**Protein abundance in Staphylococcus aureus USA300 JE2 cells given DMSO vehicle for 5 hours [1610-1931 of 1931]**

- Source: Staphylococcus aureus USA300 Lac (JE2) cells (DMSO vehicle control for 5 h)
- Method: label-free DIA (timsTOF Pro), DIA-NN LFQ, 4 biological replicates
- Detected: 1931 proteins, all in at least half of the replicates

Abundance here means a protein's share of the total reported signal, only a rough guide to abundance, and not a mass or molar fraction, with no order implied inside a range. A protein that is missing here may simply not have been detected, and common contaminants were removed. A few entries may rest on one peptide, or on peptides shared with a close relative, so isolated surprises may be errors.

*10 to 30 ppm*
arcC2 (Carbamate kinase 2) [Q2FDM7]; argH (Argininosuccinate lyase) [Q2FIB5]; aroK (Shikimate kinase) [A0A0H2XIV2]; atpE (ATP synthase subunit c) [Q2FF19]; bccT (Choline/carnitine/betaine transporter, BCCT family) [A0A0H2XFN3]; cap5M (Capsular polysaccharide biosynthesis protein Cap5M) [A0A0H2XIY7]; cap5O (Capsular polysaccharide biosynthesis protein Cap5O) [A0A0H2XF11]; cobI (Transporter, CorA family) [A0A0H2XIB0]; corA (Magnesium transport protein CorA) [A0A0H2XIP9]; cysM (Cysteine synthase/cystathionine beta-synthase) [A0A0H2XG73]; dinB (DNA polymerase IV) [A0A0H2XIA3]; entB (Isochorismatase) [A0A0H2XIB1]; epiE (Lantibiotic epidermin immunity protein F) [A0A0H2XG29]; essB (Type VII secretion system protein EssB) [A0A0H2XG66]; fhuG (Probable heme-iron transport system permease protein IsdF) [A0A0H2XG48]; gltB (Glutamate synthase, large subunit) [A0A0H2XEH4]; gltT (Proton/sodium-glutamate symport protein) [A0A0H2XIQ3]; hisA (1-(5-phosphoribosyl)-5-[(5-phosphoribosylamino)methylideneamino] imidazole-4-carboxamide isomerase) [Q2FDI7]; hisD (Histidinol dehydrogenase) [A0A0H2XGJ7]; hisIE (Histidine biosynthesis bifunctional protein HisIE) [A0A0H2XGN5]; hssR (Heme response regulator HssR) [Q2FED5]; hssS (Heme sensor protein HssS) [Q2FED4]; ilvA (L-threonine dehydratase biosynthetic IlvA) [Q2FF63]; ilvB (Acetolactate synthase) [A0A0H2XFL1]; int (Integrase) [A0A0H2XIJ4]; isdA (Iron-regulated surface determinant protein A) [Q2FHV1].
isdB (Iron-regulated surface determinant protein B) [Q2FHV2]; isdG (Heme oxygenase (staphylobilin-producing) 1) [Q2FHU5]; leuA (2-isopropylmalate synthase) [Q2FF67]; lip (Triacylglycerol lipase) [A0A0H2XG41]; lpl3 (Uncharacterized lipoprotein SAUSA300_0415) [Q2FJK0]; lytM (Lysostaphin) [A0A0H2XF37]; lytS (Sensor histidine kinase/phosphatase LytS) [Q2FK10]; mrnC (Mini-ribonuclease 3) [A0A0H2XHH0]; narI (Respiratory nitrate reductase, gamma subunit) [A0A0H2XDS6]; narT (Probable nitrate transporter NarT) [Q2FEB0]; nirR (Nitrite reductase transcriptional regulator NirR) [A0A0H2XK63]; nrdD (Anaerobic ribonucleotide reductase, large subunit) [A0A0H2XG23]; nrdI (Protein NrdI) [Q2FIR0]; plsY (Glycerol-3-phosphate acyltransferase) [Q2FH82]; potB (Spermidine/putrescine ABC transporter, permease protein) [A0A0H2XFZ9]; prmC (Release factor glutamine methyltransferase) [A0A0H2XDT8]; pstB (Phosphate import ATP-binding protein PstB) [Q2FH51]; qoxC (Probable quinol oxidase subunit 3) [Q2FI19]; ribE (Riboflavin synthase, alpha subunit) [A0A0H2XJ08]; rimI ([Ribosomal protein S18]-alanine N-acetyltransferase) [A0A0H2XE48]; rnhB (Ribonuclease HII) [Q2FHJ4]; rpmJ (Large ribosomal subunit protein bL36) [Q2FER2]; sak (Staphylokinase) [A0A0H2XFS8]; SAUSA300_0025 (5'-nucleotidase family protein) [A0A0H2XI02]; SAUSA300_0049 (Uncharacterized protein) [A0A0H2XG32]; SAUSA300_0055 (Alcohol dehydrogenase) [A0A0H2XI08].
SAUSA300_0072 (Methyltransferase) [A0A0H2XG45]; SAUSA300_0085 (Uncharacterized protein) [A0A0H2XIQ9]; SAUSA300_0090 (TfoX_N domain-containing protein) [A0A0H2XHZ2]; SAUSA300_0106 (Putative drug transporter) [A0A0H2XGA8]; SAUSA300_0119 (Ornithine cyclodeaminase) [A0A0H2XFQ8]; SAUSA300_0123 (Siderophore biosynthesis protein, IucC family) [A0A0H2XG97]; SAUSA300_0125 (Pyridoxal-dependent decarboxylase) [A0A0H2XH47]; SAUSA300_0136 (Cell wall surface anchor family protein) [A0A0H2XG47]; SAUSA300_0145 (Phosphonate ABC transporter, phosphonate-binding protein) [A0A0H2XKE4]; SAUSA300_0175 (Putative lipoprotein) [A0A0H2XJJ1]; SAUSA300_0199 (RES domain-containing protein) [A0A0H2XEV6]; SAUSA300_0240 (PTS system, galactitol-specific enzyme II, B component) [A0A0H2XJV4]; SAUSA300_0272 (ABC-2 type transporter transmembrane domain-containing protein) [A0A0H2XFR0]; SAUSA300_0286 (Type VII secretion system protein EsaE) [A0A0H2XFI6]; SAUSA300_0297 (Putative lipoprotein) [A0A0H2XIU8]; SAUSA300_0313 (Putative nucleoside permease NupC) [A0A0H2XIZ1]; SAUSA300_0320 (Triacylglycerol lipase) [A0A0H2XI72]; SAUSA300_0324 (Luciferase-like domain-containing protein) [A0A0H2XJA0]; SAUSA300_0334 (Transcriptional regulator, MarR family) [A0A0H2XFP7]; SAUSA300_0390 (Phage protein) [A0A0H2XHI4]; SAUSA300_0410 (Uncharacterized lipoprotein SAUSA300_0410) [Q2FJK4]; SAUSA300_0411 (Uncharacterized lipoprotein SAUSA300_0411) [Q2FJK3]; SAUSA300_0413 (Uncharacterized lipoprotein SAUSA300_0413) [Q2FJK2]; SAUSA300_0416 (Uncharacterized lipoprotein SAUSA300_0416) [Q2FJJ9]; SAUSA300_0418 (Uncharacterized lipoprotein SAUSA300_0418) [Q2FJJ7]; SAUSA300_0422 (Uncharacterized protein) [A0A0H2XEM1].
SAUSA300_0425 (NADH dehydrogenase I, F subunit) [A0A0H2XIS4]; SAUSA300_0432 (Transporter) [A0A0H2XK25]; SAUSA300_0575 (UPF0741 protein SAUSA300_0575) [Q2FJ50]; SAUSA300_0579 (Uncharacterized protein) [A0A0H2XH53]; SAUSA300_0622 (Putative membrane protein) [A0A0H2XF59]; SAUSA300_0640 (Putative membrane protein) [A0A0H2XHX2]; SAUSA300_0642 (Uncharacterized protein) [A0A0H2XEB1]; SAUSA300_0648 (ABC transporter, permease protein) [A0A0H2XG05]; SAUSA300_0663 (Putative lipoprotein) [A0A0H2XGB5]; SAUSA300_0673 (Cobalamin synthesis protein/P47K family protein) [A0A0H2XH85]; SAUSA300_0676 (Sodium-dependent dicarboxylate transporter SdcS) [A0A0H2XFJ2]; SAUSA300_0681 (Uncharacterized protein) [A0A0H2XEE5]; SAUSA300_0723 (GrpB family protein) [A0A0H2XIG2]; SAUSA300_0778 (Uncharacterized protein) [A0A0H2XI58]; SAUSA300_0880 (L-threonylcarbamoyladenylate synthase) [A0A0H2XHR1]; SAUSA300_0883 (Putative surface protein) [A0A0H2XIW0]; SAUSA300_0904 (Protozoan/cyanobacterial globin family protein) [A0A0H2XHR2]; SAUSA300_0914 (Sodium:alanine symporter family protein) [A0A0H2XIT1]; SAUSA300_0922 (Membrane protein, TerC family) [A0A0H2XIW2]; SAUSA300_0924 (Sodium transport family protein) [A0A0H2XEV9]; SAUSA300_0941 (Putative ferrichrome ABC transporter) [A0A0H2XJ25]; SAUSA300_1041 (CvpA family protein) [A0A0H2XEJ9]; SAUSA300_1058 (Alpha-hemolysin) [A0A0H2XEW5]; SAUSA300_1085 (S4 domain-containing protein) [A0A0H2XE36]; SAUSA300_1135 (Putative membrane protein) [A0A0H2XHP3]; SAUSA300_1186 (YlbF family regulator) [A0A0H2XGQ0].
SAUSA300_1204 (DNA-binding protein) [A0A0H2XH89]; SAUSA300_1213 (LSM domain protein) [A0A0H2XFX8]; SAUSA300_1220 (DNA-binding response regulator, LuxR family) [A0A0H2XGQ9]; SAUSA300_1225 (Aspartokinase) [A0A0H2XKG7]; SAUSA300_1236 (CAP domain-containing protein) [A0A0H2XEI1]; SAUSA300_1296 (DUF1033 family protein) [A0A0H2XGX9]; SAUSA300_1334 (Putative membrane protein) [A0A0H2XFR3]; SAUSA300_1338 (UPF0398 protein SAUSA300_1338) [Q2FGZ3]; SAUSA300_1339 (DUF1798 family protein) [A0A0H2XHN4]; SAUSA300_1438 (PhiSLT ORF401-like protein, integrase) [A0A0H2XE22]; SAUSA300_1451 (Oxidoreductase, short-chain dehydrogenase/reductase family) [A0A0H2XIG6]; SAUSA300_1479 (Transposon-related protein) [A0A0H2XKI5]; SAUSA300_1489 (DUF961 domain-containing protein) [A0A0H2XHF8]; SAUSA300_1543 (Heme chaperone HemW) [A0A0H2XGP4]; SAUSA300_1577 (TPR domain protein) [A0A0H2XJ15]; SAUSA300_1707 (Methyltransferase domain-containing protein) [A0A0H2XGK2]; SAUSA300_1736 (Putative membrane protein insertion efficiency factor) [Q2FFV1]; SAUSA300_1739 (Excalibur calcium-binding domain-containing protein) [A0A0H2XGM5]; SAUSA300_1771 (DUF1828 domain-containing protein) [A0A0H2XF84]; SAUSA300_1807 (Amino acid ABC transporter, ATP-binding protein) [A0A0H2XIC1]; SAUSA300_1808 (Amino acid ABC transporter, permease/substrate-binding protein) [A0A0H2XH31]; SAUSA300_1861 (UPF0435 protein SAUSA300_1861) [Q2FFL5]; SAUSA300_1871 (Uncharacterized protein) [A0A0H2XGL9]; SAUSA300_1875 (Exonuclease) [A0A0H2XGN9]; SAUSA300_1891 (NETI motif-containing protein) [A0A0H2XFU5]; SAUSA300_1934 (Phi77 ORF020-like protein, phage major tail protein) [A0A0H2XDH5].
SAUSA300_1947 (Phi77 ORF031-like protein) [A0A0H2XDD5]; SAUSA300_1954 (PhiPVL ORF050-like protein) [A0A0H2XFG8]; SAUSA300_1960 (Putative phage-related DNA recombination protein) [A0A0H2XGX3]; SAUSA300_1974 (Uncharacterized leukocidin-like protein 1) [Q2FFA3]; SAUSA300_1975 (Uncharacterized leukocidin-like protein 2) [Q2FFA2]; SAUSA300_1993 (Kinase, pfkB family) [A0A0H2XIS5]; SAUSA300_1998 (Putative membrane protein) [A0A0H2XFA1]; SAUSA300_2043 (Copper-sensing transcriptional repressor CsoR) [A0A0H2XDN5]; SAUSA300_2128 (Putative drug transporter) [A0A0H2XIX1]; SAUSA300_2133 (Transporter gate domain protein) [A0A0H2XFJ7]; SAUSA300_2162 (Lysostaphin) [A0A0H2XH18]; SAUSA300_2212 (DNA repair/chromosome segregation ATPase) [A0A0H2XFZ0]; SAUSA300_2216 (Transcriptional regulator, MarR family) [A0A0H2XES5]; SAUSA300_2256 (Putative N-acetylmuramoyl-L-alanine amidase) [A0A0H2XGC1]; SAUSA300_2262 (Putative membrane protein) [A0A0H2XG31]; SAUSA300_2264 (Phosphosugar-binding transcriptional regulator, RpiR family) [A0A0H2XGJ6]; SAUSA300_2298 (Multidrug resistance protein B, drug resistance transporter) [A0A0H2XJ69]; SAUSA300_2300 (Transcriptional regulator, TetR family) [A0A0H2XKE9]; SAUSA300_2304 (Putative membrane protein) [A0A0H2XIM8]; SAUSA300_2320 (DUF2871 domain-containing protein) [A0A0H2XK84]; SAUSA300_2321 (Putative membrane protein) [A0A0H2XHU5]; SAUSA300_2325 (Uncharacterized protein) [A0A0H2XF66]; SAUSA300_2363 (Cation efflux family protein) [A0A0H2XIY4]; SAUSA300_2375 (ABC transporter, ATP-binding/permease protein) [A0A0H2XIT7]; SAUSA300_2402 (Antitoxin) [A0A0H2XE31]; SAUSA300_2415 (Genomic island nu Sa alpha2) [A0A0H2XIA0].
SAUSA300_2445 (Transcriptional regulator, MerR family) [A0A0H2XHE3]; SAUSA300_2456 (Putative membrane protein) [A0A0H2XDG3]; SAUSA300_2474 (Thioredoxin domain-containing protein) [A0A0H2XJ33]; SAUSA300_2530 (Transcriptional regulator, TetR family) [A0A0H2XI28]; SAUSA300_2539 (Aminotransferase) [A0A0H2XKB4]; SAUSA300_2555 (Glutathione peroxidase) [A0A0H2XKI0]; SAUSA300_2558 (Sensor histidine kinase) [A0A0H2XIM9]; SAUSA300_2575 (Mannitol-specific phosphotransferase enzyme IIA component) [A0A0H2XI14]; SAUSA300_2587 (Accessory secretory protein Asp1) [A0A0H2XK29]; SAUSA300_2624 (Putative membrane protein) [A0A0H2XFU6]; SAUSA300_2629 (DNA-binding protein) [A0A0H2XEZ4]; SAUSA300_2637 (Uncharacterized protein) [A0A0H2XGG2]; scn (Staphylococcal complement inhibitor) [Q2FFF8]; sdrC (Serine-aspartate repeat-containing protein C) [Q2FJ79]; sdrH (Serine-aspartate repeat family protein, SdrH) [A0A0H2XFX3]; secA2 (Protein translocase subunit SecA 2) [Q2FDL0]; sgtA (Peptidoglycan glycosyltransferase) [A0A0H2XJJ7]; tcaB (Bcr/CflA family efflux transporter) [A0A0H2XI25]; thrB (Homoserine kinase) [Q2FHA3]; trpA (Tryptophan synthase alpha chain) [Q2FH63]; tyrA (Prephenate dehydrogenase) [Q2FH71]; uhpT (Hexose phosphate transport protein) [A0A0H2XIQ8]; xseB (Exodeoxyribonuclease 7 small subunit) [Q2FGL1].

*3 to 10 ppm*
agrC (Accessory gene regulator protein C) [A0A0H2XKA3]; arcR (HTH-type transcriptional regulator ArcR) [Q2FDM8]; bioA (Adenosylmethionine-8-amino-7-oxononanoate aminotransferase) [A0A0H2XG49]; cap5I (Capsular polysaccharide biosynthesis protein Cap5I) [A0A0H2XHM0]; cap5N (Capsular polysaccharide biosynthesis protein Cap5N) [A0A0H2XGX2]; cdsA (Phosphatidate cytidylyltransferase) [A0A0H2XHE5]; emp (Extracellular matrix protein-binding protein emp) [Q2FIK4]; esxC (Type VII secretion system extracellular protein C) [A0A0H2XIK2]; fadE (Putative long chain fatty acid-CoA ligase VraA) [A0A0H2XJY2]; flr (FPRL1 inhibitory protein) [Q2FHS7]; fosB (Metallothiol transferase FosB) [Q2FEG3]; ggt (Glutathione hydrolase proenzyme) [A0A0H2XIS9]; gutB (Alcohol dehydrogenase) [A0A0H2XGC2]; hfq (RNA-binding protein Hfq) [A0A0H2XG06]; hisB (Imidazoleglycerol-phosphate dehydratase) [Q2FDI5]; hisF (Imidazole glycerol phosphate synthase subunit HisF) [Q2FDI8]; hisH (Imidazole glycerol phosphate synthase subunit HisH) [A0A0H2XKG0]; hisZ (ATP phosphoribosyltransferase regulatory subunit) [Q2FDI1]; hlgB (Gamma-hemolysin component B) [A0A0H2XH48]; isdC (Iron-regulated surface determinant protein C) [Q2FHV0]; isdE (High-affinity heme uptake system protein IsdE) [Q2FHU8]; isdH (Iron-regulated surface determinant protein H) [Q2FG07]; lacC (Tagatose-6-phosphate kinase) [Q2FET9]; lacF (PTS system lactose-specific EIIA component) [A0A0H2XG51]; leuB (3-isopropylmalate dehydrogenase) [Q2FF66]; lukF-PV (Panton-Valentine leukocidin, LukF-PV) [A0A0H2XFK0].
mnhG1 (Na(+)/H(+) antiporter subunit G1) [Q2FIC9]; mroQ (Membrane-embedded CAAX protease MroQ) [A0A0H2XEK8]; mscL (Large-conductance mechanosensitive channel) [Q2FH87]; nhaC (Na+/H+ antiporter NhaC) [A0A0H2XGC5]; nixA (Nickel/cobalt efflux system) [A0A0H2XHB9]; nrdG (Anaerobic ribonucleoside-triphosphate reductase-activating protein) [A0A0H2XEK0]; opuCd (Glycine betaine/carnitine/choline transport system permease) [A0A0H2XFR2]; rpmF (Large ribosomal subunit protein bL32) [Q2FHV3]; SAUSA300_0084 (Persulfide-sensing transcriptional repressor CstR) [A0A0H2XFN1]; SAUSA300_0094 (DUF4865 family protein) [A0A0H2XKM1]; SAUSA300_0095 (Transcriptional regulator, LysR family domain protein) [A0A0H2XGL8]; SAUSA300_0122 (Siderophore biosynthesis protein, IucA/IucC family) [A0A0H2XIH1]; SAUSA300_0171 (Cation efflux family protein) [A0A0H2XI44]; SAUSA300_0178 (MpsC domain-containing protein) [A0A0H2XFK5]; SAUSA300_0197 (Sce7726 family protein) [A0A0H2XJ26]; SAUSA300_0203 (Putative lipoprotein) [A0A0H2XIF6]; SAUSA300_0229 (Putative acyl-CoA transferase FadX) [A0A0H2XGT7]; SAUSA300_0231 (ABC transporter, substrate-binding protein) [A0A0H2XGI8]; SAUSA300_0232 (DUF488 domain-containing protein) [A0A0H2XGA2]; SAUSA300_0259 (PTS system, IIA component) [A0A0H2XE58]; SAUSA300_0273 (Putative membrane protein) [A0A0H2XGN4]; SAUSA300_0281 (Type VII secretion system accessory factor EsaB) [A0A0H2XJU9]; SAUSA300_0291 (Putative membrane protein) [A0A0H2XG35]; SAUSA300_0393 (DUF1304 domain-containing protein) [A0A0H2XGP7]; SAUSA300_0424 (Putative cobalamin synthesis protein) [A0A0H2XH14]; SAUSA300_0443 (YibE/F-like protein) [A0A0H2XGH7].
SAUSA300_0465 (UPF0213 protein SAUSA300_0465) [Q2FJF4]; SAUSA300_0482 (Polysaccharide biosynthesis protein) [A0A0H2XI36]; SAUSA300_0559 (Putative long chain fatty acid-CoA ligase VraA) [A0A0H2XIA4]; SAUSA300_0577 (Putative transcriptional regulator) [A0A0H2XE63]; SAUSA300_0662 (Acetyltransferase, GNAT family) [A0A0H2XFP8]; SAUSA300_0761 (DUF2127 domain-containing protein) [A0A0H2XFD2]; SAUSA300_0794 (Toprim domain protein) [A0A0H2XKE5]; SAUSA300_0807 (Pathogenicity island protein) [A0A0H2XH41]; SAUSA300_0809 (Putative DNA primase) [A0A0H2XIZ8]; SAUSA300_0810 (Pathogenicity island protein) [A0A0H2XK54]; SAUSA300_0811 (Pathogenicity island protein) [A0A0H2XGY6]; SAUSA300_0846 (Na+/H+ antiporter family protein) [A0A0H2XHJ2]; SAUSA300_0878 (Transcriptional regulator, LysR family) [A0A0H2XFG4]; SAUSA300_0909 (Pseudouridine synthases, RluA subfamily) [A0A0H2XIL3]; SAUSA300_0953 (Putative membrane protein) [A0A0H2XDQ3]; SAUSA300_1021 (UPF0298 protein SAUSA300_1021) [Q2FHV9]; SAUSA300_1099 (Uncharacterized protein) [A0A0H2XF29]; SAUSA300_1219 (Histidine kinase) [A0A0H2XHD9]; SAUSA300_1259 (ImpB/MucB/SamB family protein) [A0A0H2XF33]; SAUSA300_1271 (Hydrolase-related protein) [A0A0H2XIP8]; SAUSA300_1309 (Putative transposase) [A0A0H2XGB7]; SAUSA300_1396 (PhiSLT ORF151-like protein, major tail protein) [A0A0H2XGI2]; SAUSA300_1424 (Conserved hypothetical phage protein) [A0A0H2XJ89]; SAUSA300_1446 (Cytosolic protein) [A0A0H2XGY7]; SAUSA300_1705 (Putative drug transporter) [A0A0H2XG30]; SAUSA300_1749 (DUF1433 domain-containing protein) [A0A0H2XIL2].
SAUSA300_1851 (Putative membrane protein) [A0A0H2XEQ9]; SAUSA300_1926 (Phi77 ORF044-like protein) [A0A0H2XFY0]; SAUSA300_1938 (Phi77 ORF006-like protein, putative capsid protein) [A0A0H2XEL4]; SAUSA300_1950 (Conserved hypothetical phage protein) [A0A0H2XIJ7]; SAUSA300_1961 (PhiPVL ORF41-like protein) [A0A0H2XI78]; SAUSA300_1964 (Conserved hypothetical phage protein) [A0A0H2XJ00]; SAUSA300_1966 (Phi77 ORF014-like protein, phage anti-repressor protein) [A0A0H2XFK3]; SAUSA300_1967 (Conserved hypothetical phage protein) [A0A0H2XGV9]; SAUSA300_1977 (Class I SAM-dependent methyltransferase) [A0A0H2XJ81]; SAUSA300_1997 (UPF0033 domain-containing protein) [A0A0H2XHK7]; SAUSA300_2041 (Uncharacterized protein) [A0A0H2XIH3]; SAUSA300_2068 (UPF0340 protein SAUSA300_2068) [Q2FF14]; SAUSA300_2135 (Probable heme-iron transport system permease protein IsdF) [A0A0H2XG52]; SAUSA300_2324 (PTS system, sucrose-specific IIBC component) [A0A0H2XE83]; SAUSA300_2336 (Transcriptional regulator, MerR family) [A0A0H2XGU5]; SAUSA300_2353 (Antitoxin) [A0A0H2XGY4]; SAUSA300_2360 (Multidrug resistance protein) [A0A0H2XK19]; SAUSA300_2374 (ABC transporter, ATP-binding/permease protein) [A0A0H2XDU5]; SAUSA300_2379 (Bcr/CflA family efflux transporter) [A0A0H2XFJ0]; SAUSA300_2382 (Calcineurin-like phosphoesterase domain-containing protein) [A0A0H2XG34]; SAUSA300_2389 (Putative drug transporter) [A0A0H2XH56]; SAUSA300_2409 (Oligopeptide ABC transporter, permease protein) [A0A0H2XJ16]; SAUSA300_2412 (Staphylopine dehydrogenase CntM) [A0A0H2XEI2]; SAUSA300_2420 (DUF1433 domain-containing protein) [A0A0H2XIB5]; SAUSA300_2428/SAUSA300_2429 (Uncharacterized lipoprotein SAUSA300_2428/SAUSA300_2429) [Q2FE15]; SAUSA300_2436 (Putative cell wall surface anchor family protein) [A0A0H2XJV9].
SAUSA300_2512 (Glyoxalase family protein) [A0A0H2XF23]; SAUSA300_2523 (Uncharacterized protein) [A0A0H2XET7]; SAUSA300_2524 (TIGR04197 family type VII secretion effector) [A0A0H2XI56]; SAUSA300_2552 (Citrate transporter, permease protein) [A0A0H2XFY5]; SAUSA300_2556 (Putative hemin transport system permease protein HrtB) [A0A0H2XHJ6]; SAUSA300_2585 (Accessory secretory protein Asp3) [A0A0H2XGE2]; SAUSA300_2586 (Accessory secretory protein Asp2) [A0A0H2XHN1]; SAUSA300_2615 (Uncharacterized protein) [A0A0H2XHN5]; SAUSA300_2617 (Putative cobalt ABC transporter, ATP-binding protein) [A0A0H2XFK9]; sbnC (Siderophore biosynthesis protein, IucC family) [A0A0H2XF13]; sceD (Probable transglycosylase SceD) [Q2FF31]; secE (Protein translocase subunit SecE) [A0A0H2XIZ3]; sirC (Probable heme-iron transport system permease protein IsdF) [A0A0H2XEX4]; trpB (Tryptophan synthase beta chain) [Q2FH64]; trpC (Indole-3-glycerol phosphate synthase) [Q2FH66].

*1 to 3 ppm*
esxD (Type VII secretion system extracellular protein D) [A0A0H2XDF9]; hlgA (Gamma-hemolysin component A) [A0A0H2XIG9]; mntH (Divalent metal cation transporter MntH) [Q2FHX5]; SAUSA300_0013 (Putative membrane protein) [A0A0H2XFE8]; SAUSA300_0124 (HPCH/HPAI aldolase family protein) [A0A0H2XHL3]; SAUSA300_0174 (Uncharacterized protein) [A0A0H2XGQ8]; SAUSA300_0780 (Orthopoxovirus protein, PF05708 family) [A0A0H2XF79]; SAUSA300_1413 (Conserved hypothetical phage protein) [A0A0H2XF48]; SAUSA300_1508 (DUF910 family protein) [A0A0H2XGF6]; SAUSA300_1745 (IrrE N-terminal-like domain-containing protein) [A0A0H2XHR3]; SAUSA300_1857 (Cytosolic protein) [A0A0H2XGK6]; SAUSA300_1932 (Conserved hypothetical phage protein) [A0A0H2XK44]; SAUSA300_1958 (Single-stranded DNA-binding protein) [A0A0H2XJY5].
SAUSA300_1962 (PhiPVL ORF39-like protein) [A0A0H2XGG0]; SAUSA300_2126 (Drug resistance transporter, EmrB/QacA subfamily) [A0A0H2XDR0]; SAUSA300_2405 (Putative membrane protein) [A0A0H2XEG2]; SAUSA300_2560 (Uncharacterized protein) [A0A0H2XI66]; SAUSA300_2633 (Putative hemin import ATP-binding protein HrtA) [A0A0H2XIR2]; sbnA (N-(2-amino-2-carboxyethyl)-L-glutamate synthase) [Q2FKE3].

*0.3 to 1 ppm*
ctaB (Protoheme IX farnesyltransferase) [Q2FHW4]; gltD (Glutamate synthase, small subunit) [A0A0H2XIU7]; SAUSA300_0180 (Integral membrane protein LmrP) [A0A0H2XJX7]; SAUSA300_1937 (Phi77 ORF045-like protein) [A0A0H2XHS0]; SAUSA300_1968 (Putative phage transcriptional regulator) [A0A0H2XIZ5].